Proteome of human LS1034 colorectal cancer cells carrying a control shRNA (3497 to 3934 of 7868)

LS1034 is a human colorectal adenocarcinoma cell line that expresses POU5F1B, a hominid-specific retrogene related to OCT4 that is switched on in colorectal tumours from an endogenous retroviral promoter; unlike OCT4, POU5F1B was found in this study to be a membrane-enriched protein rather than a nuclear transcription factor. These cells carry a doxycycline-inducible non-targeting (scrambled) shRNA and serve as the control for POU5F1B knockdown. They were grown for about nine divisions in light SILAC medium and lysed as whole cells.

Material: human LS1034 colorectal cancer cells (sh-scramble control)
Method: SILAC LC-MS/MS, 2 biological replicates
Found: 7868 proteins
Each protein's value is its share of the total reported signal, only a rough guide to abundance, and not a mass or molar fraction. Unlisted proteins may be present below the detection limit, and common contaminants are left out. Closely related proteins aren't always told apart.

gene,abundance (ppm)
DNAJC5,29
CAPN5,29
NELFA,29
GLRX5,29
GOPC,29
LIMK2,29
CYSTM1,29
AGA,29
MRPL30,29
CTDP1,29
DBR1,29
SEL1L3,29
DDX28,29
THEM6,29
CWC22,29
UBL4A,29
ARFRP1,29
QTRT1,29
NPEPL1,29
MBD3,28
ANAPC4,28
ZNF148,28
RSBN1L,28
NIF3L1,28
NENF,28
INTS10,28
HEATR5B,28
EPN1,28
TMEM97,28
MLKL,28
AAK1,28
ZNF609,28
PRPF39,28
AFTPH,28
COX7C,28
PCYT1A,28
LDAH,28
NAA20,28
SDC4,28
NVL,28
MOSPD2,28
BRCA1,28
MNT,28
APAF1,28
ORC4,28
RHOC,28
TOM1L2,28
ISY1,28
ERCC5,28
SFT2D3,28
SP100,28
GPX1,28
PTGR2,28
CCDC43,28
CAMK2G,28
NOL3,28
SRA1,28
SPECC1,28
PCNP,28
SPRY4,28
CHCHD4,28
DDX49,28
MORF4L1,28
ARL6IP4,28
TRMT1,28
THADA,28
UROD,28
NELFE,28
IFT74,28
USP4,28
PLD1,28
VPS28,28
SLC29A1,28
LAMC2,28
AGPAT2,27
PPP2R5C,27
TRIP13,27
CMTR1,27
SPG7,27
PHC2,27
UTP11,27
TTC19,27
ISG20,27
EXD2,27
ZCCHC3,27
RPP40,27
UBE2H,27
DDX60L,27
APOO,27
HOOK3,27
COMMD8,27
UPF3B,27
AK6,27
PRKAB1,27
RAB20,27
ALAS1,27
SLC25A15,27
ARL2,27
LPCAT4,27
COMMD10,27
RCL1,27
PPP2R5A,27
APOD,27
PEX19/DCAF8,27
BCKDHB,27
IFI35,27
CIB1,27
REXO5,27
ARID3A,27
EXOC6B,27
BCL2L15,27
TMTC3,27
TMUB1,27
RPIA,27
CREB1/CREM,27
UEVLD,27
PPFIBP2,27
TAOK1,27
NUSAP1,27
INCENP,27
CLDN7,27
TIMM9,27
SH2D4A,27
FAAH,27
MAN2B1,27
STX17,27
ACTR10,27
UNC13D,27
EP400,27
MRPS24,27
WARS2,27
RABEPK,27
NDUFAF7,27
NDUFAB1,27
EMC4,27
HDDC3,27
CASP3,27
ARMC8,27
PSMG1,27
SDE2,27
SHC1,27
MRPS6,27
ANAPC2,27
ERCC4,26
GATB,26
MED1,26
MAP1LC3B/MAP1LC3B2,26
TASOR2,26
SLC25A25,26
MRPL27,26
USP19,26
TMEM245,26
KCTD20,26
MT-ATP6,26
TTF2,26
C17orf75,26
SLC44A2,26
CCND2,26
COQ7,26
GGA3,26
GSDMD,26
RIPK1,26
COL6A1,26
TGFBR2,26
ARID4B,26
NFXL1,26
POLD3,26
BORCS5,26
SLC38A1,26
RICTOR,26
GINS2,26
RALGAPB,26
AURKB,26
ECSIT,26
CUSTOS,26
NDC1,26
PSMB10,26
COIL,26
ANO10,26
NSD3,26
ZGPAT,26
GCDH,26
SCFD2,26
NCOR2,26
MTRF1,26
TMEM209,26
ARL2BP,26
SLC25A10,26
CDC34,26
DTNBP1,26
ENY2,26
MFN1,26
ARPC5L,26
MKLN1,26
SMG9,26
SH3BGRL2,26
SBF1,26
ELF1,26
ZMYM2,26
MLLT3,26
GALM,26
ERG28,26
CYTH2,26
MRPL53,26
ZC3H4,26
POLR3E,26
RABGGTB,26
SMAP1,26
AKAP8,26
MTIF2,26
ELL,25
MAPRE2,25
DHRS11,25
FBXL14,25
FARP1,25
MRPS18A,25
MIF4GD,25
LACTB,25
NDUFB8,25
SSH3,25
CEP78,25
SUGP2,25
KIAA1671,25
DCP1B,25
TRMT11,25
VEZT,25
GTF2B,25
SDF2L1,25
DNAH8,25
TSPAN6,25
ZWILCH,25
LYZ,25
ZFYVE19,25
HGD,25
PCBD2,25
RPS29,25
GPAA1,25
PBXIP1,25
ANKRD52,25
POLG,25
GOLGA7,25
EIF2B4,25
CREBBP,25
VMA21,25
UNG,25
MFF,25
UQCRB,25
CTU2,25
ARHGEF10L,25
NIPBL,25
CCDC88C,25
CLCC1,25
FYCO1,25
DHX33,25
WWP2,25
ATG16L1,25
ZNF106,25
NUDT2,25
IFI16,25
OSBPL11,25
FRMD8,25
EEF2K,25
TIMELESS,25
NPNT,25
BRD8,25
RLIG1,25
MYD88,25
CD2BP2,25
F1MI18,25
POU2F1/POU2F3,25
MTPN,25
TUT4,24
CLMN,24
HAUS3,24
GGT1/GGT3P/GGT2P,24
CAPN15,24
TOR1B,24
ATG9A,24
DRAP1,24
SEPHS2,24
GINS3,24
SDCBP,24
MAIP1,24
NFYC,24
WDR6,24
WASHC3,24
STAMBPL1,24
RAPH1,24
PKN1,24
URGCP,24
DDAH2,24
HAUS8,24
MRPL51,24
INTS9,24
STX6,24
DHX35,24
GCHFR,24
CHCHD1,24
DCK,24
TBC1D2B,24
HAUS2,24
CDK5RAP1,24
DNAJC15,24
ODR4,24
ARHGAP26,24
NEK7,24
C11orf54,24
ALG13,24
ZDHHC5,24
BPHL,24
RINT1,24
POLR3B,24
VMA12,24
OSBPL9,24
GLCE,24
NDUFB4,24
CIAO1,24
NADK2,24
YIF1A,24
ZNF451,24
SMYD5,24
PARP12,24
MTG2,24
TBC1D8B,24
KIAA0319L,24
KIF14,24
ADPRS,24
ALDH5A1,24
TSC22D1,23
MYLK,23
TENT4B,23
COA3,23
PGGT1B,23
CHMP4C,23
DNAJA4,23
SMAD5,23
RRP15,23
ADRM1,23
PKP1,23
HAUS4,23
KIF16B,23
C11orf68,23
DUSP3,23
LAMC1,23
BCS1L,23
NT5DC2,23
TSC22D4,23
NEDD4L,23
FBXO7,23
NDUFS4,23
RALBP1,23
PPP4R3B,23
XIAP,23
C12orf57,23
BCL2L1,23
IFT25,23
CDKN1B,23
TBC1D10B,23
ERBB2,23
STX5,23
LIPA,23
PARP10,23
SIL1,23
TSC2,23
INTS11,23
CSNK1G3,23
SPECC1L,23
DYNLT1,23
PIGG,23
CERT1,23
MTG1,23
MINPP1,23
CFAP20,23
PTPRA,23
TRIM47,23
LONP2,23
PEX16,23
ELP2,23
GMEB2,23
ALDH6A1,23
EIF4G3,23
PLA2G15,23
EPB41L4B,23
CDS2,23
RPA2,23
GLB1L2,23
CA9,23
ARID2,23
ELP6,23
FGGY,23
MPP1,23
LPIN3,23
GGA2,23
SUGP1,23
MT-CO1,23
LGALSL,22
CDCA2,22
FNBP4,22
IRAK1,22
DNAJC17,22
MICU1,22
CLN5,22
HNF1A,22
USP28,22
REXO4,22
TXN2,22
ATG5,22
WDR89,22
DAGLB,22
PLK1,22
SPG11,22
BPNT2,22
ATP11B,22
PYROXD1,22
GINS4,22
PARD3,22
VMP1,22
TTC4,22
CLCN3,22
KMT2D,22
SLC44A1,22
APP,22
IRF2BP1,22
CRTAP,22
TAF6,22
CHTF18,22
SLC6A6,22
BID,22
GLMN,22
NDUFA3,22
SNAP29,22
EMC6,22
UBE2G2,22
PAPSS2,22
ZNF384,22
LUC7L,22
TNFRSF10A,22
VGLL4,22